**Lipids in aerial parts of rice (Oryza sativa Nipponbare), positive-ion LC-MS**

Aerial parts of five-week-old rice plants (cultivar Nipponbare), grown on soil in a greenhouse, were freeze-dried and milled. Lipids were extracted with methyl tert-butyl ether and methanol. They were separated by reversed-phase liquid chromatography and detected by quadrupole time-of-flight mass spectrometry in positive-ion mode. Annotation used MS-DIAL 4.

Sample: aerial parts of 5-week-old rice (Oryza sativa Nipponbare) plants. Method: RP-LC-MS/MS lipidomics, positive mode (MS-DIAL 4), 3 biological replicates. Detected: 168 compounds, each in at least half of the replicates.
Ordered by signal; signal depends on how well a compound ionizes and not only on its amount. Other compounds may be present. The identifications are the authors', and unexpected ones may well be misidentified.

  MGDG 18:3_18:3
  PC 16:0_18:2
  PC 16:0_18:3
  DGDG 18:3_18:3
  PC 18:1_18:2
  PC 18:2_18:2
  PC 18:2_18:3
  PC 16:0_18:1
  MGDG 18:2_18:3
  DGDG 16:0_18:3
  TG 18:2_18:3_18:3
  PC 18:3_18:3
  TG 16:0_18:3_18:3
  PE 16:0_18:2
  TG 18:3_18:3_18:3
  TG 18:2_18:2_18:3
  MGDG 18:1_18:3
  DGDG 16:0_18:2
  TG 16:0_18:2_18:3
  PC 18:1_18:1
  TG 16:0_18:2_18:2
  PG 16:1_18:3
  TG 18:1_18:2_18:3
  DGDG 18:0_18:3
  MGDG 16:0_18:3
  HexCer 18:2;O2/20:0;O
  DGDG 18:2_18:3
  DG 16:0_18:2
  PE 18:2_18:2
  DG 16:0_18:3
  PC 17:0_18:2
  SQDG 16:0_18:3
  AHexSIS 16:0
  DG 18:2_18:2
  PG 16:0_18:3
  PE 16:0_18:3
  DG 18:3_18:3
  PG 16:1_18:2
  HexCer 18:1;O3/24:0;O
  PG 16:0_16:1
  HexCer 18:2;O2/22:0;O
  MGDG 18:1_18:2
  DG 18:2_18:3
  TG 18:1_18:2_18:2
  AHexSTS 16:0
  HexCer 18:1;O3/22:0;O
  SQDG 18:3_18:3
  DGDG 16:0_18:1
  ADGGA 16:0/16:0_18:2
  PC 18:0_18:1
  TG 16:0_18:1_18:2
  AHexCAS 16:0
  DGDG 18:1_18:3
  PE 18:0_18:3
  TG 16:0_16:0_18:2
  ADGGA 16:0/16:0_18:3
  PC 15:0_18:2
  SQDG 16:0_16:0
  PG 16:0_18:2
  Cer 18:0;O2/24:0;O
  HexCer 18:1;O3/20:0;O
  DGDG 18:0_18:2
  AHexSIS 18:2
  TG 16:0_18:1_18:3
  MGDG 16:0_18:1
  PC 15:0_18:3
  SQDG 18:2_18:3
  PC 16:0_16:0
  DG 18:1_18:2
  TG 16:0_16:0_18:3
  TG 18:1_18:1_18:2
  PI 34:2
  AHexSIS 18:3
  PE 18:2_18:3
  DGDG 17:0_18:3
  DG 16:0_18:1
  HexCer 18:1;O3/26:0;O
  ADGGA 16:0/18:2_18:2
  SQDG 16:0_18:2
  HexCer 18:2;O2/24:0;O
  Cer-AP t18:0/24:0+O
  MGDG 18:3_18:4
  PC 32:3
  AHexCAS 18:2
  PC 16:0_16:3
  MG 18:3
  PG 16:0_18:1
  PC 20:1_18:2
  MGDG 18:0_18:2
  DG 18:0_18:2
  PC 18:2_20:2
  PC 16:1_18:3
  PE 21:1_21:1
  PC 24:0_18:2
  PE 18:3_18:3
  AHexSTS 18:2
  TG 16:0_18:0_18:2
  PG 18:3_18:4
  ADGGA 16:0/18:2_18:3
  ADGGA 16:0/16:0_18:1
  Cer 17:0;O2/23:0;O
  Phytosphingosine
  AHexSIS 18:0
  TG 17:0_18:2_18:3
  PE 18:0_18:2
  ADGGA 16:0/18:1_18:2
  PC 20:0_18:2
  TG 16:0_20:1_18:2
  TG 14:0_18:2_18:3
  LPC 16:0
  MGDG 16:1_18:3
  Cer-AP t18:1/24:0+O
  TG 15:0_18:3_18:3
  TG 14:0_18:3_18:3
  ADGGA 16:0/18:0_18:2
  TG 17:0_18:3_18:3
  TG 14:0_18:2_18:2
  AHexCAS 18:3
  TG 15:0_18:2_18:3
  DGDG 16:1_18:3
  PC 23:0_18:2
  PE 23:0_18:2
  HexCer 18:1;O3/23:0;O
  TG 16:2_18:2_18:3
  PE 24:0_18:3
  HexCer 18:2;O2/21:0;O
  TG 20:0_18:3_18:3
  DGDG 24:0_18:2
  AHexSIS 18:1
  PC 24:0_18:3
  STSHex
  AHexSTS 18:0
  TG 20:1_18:3_18:3
  MGDG 16:1_16:3
  PE 22:0_18:2
  PC 22:0_18:1
  Cer 18:0;O3/22:0;O
  PE 20:1_18:2
  DGDG 17:2_18:4
  AHexSIS 24:0
  AHexSIS 17:0
  Cer 18:0;O3/26:0;O
  AHexSIS 22:0
  AHexCS 16:0
  PE 20:0_18:2
  PC 26:0_18:2
  TG 18:2_18:3_20:3
  TG 16:0_18:0_18:1
  DGDG 22:0_18:2
  HexCer 18:1;O3/25:0;O
  DG 18:0_18:1
  DG 20:1_18:3
  AHexSTS 18:3
  DG 20:1_18:2
  PE 26:0_18:2
  DGDG 16:0_18:0
  PC 37:1
  SISE 19:3
  AHexSIS 20:0
  AHexSTS 22:0
  DG 18:1_20:1
  AHexCS 18:2
  Cer-AP t18:1/22:0+O
  PE 20:0_18:3
  TG 18:2_16:3_18:3
  AHexSTS 24:0
  HexCer 18:1;O3/28:0;O
  PC 40:3

MGDG 18:3_18:3 heads the list, followed by phosphatidylcholines, which respond strongly in positive mode. The triacylglycerols are built mostly from 16:0, 18:2 and 18:3 chains. Acyl diacylglyceryl glucuronides (ADGGA) and acylated steryl glucosides are also detected; intensities are not directly comparable across classes.